**LOC101830217 (Histone H2B) in Mesocricetus auratus**

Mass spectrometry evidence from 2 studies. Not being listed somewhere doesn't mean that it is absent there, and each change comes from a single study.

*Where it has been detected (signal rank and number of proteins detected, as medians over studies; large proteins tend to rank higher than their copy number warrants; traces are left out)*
* inferior colliculus  rank 44 of 5000 (1 study)
* BHK-21 cells  rank 98 of 7000 (1 study)

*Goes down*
* 4 °C cold exposure vs 37 °C — hamster BHK-21 fibroblast cells — 1.8x (n=4)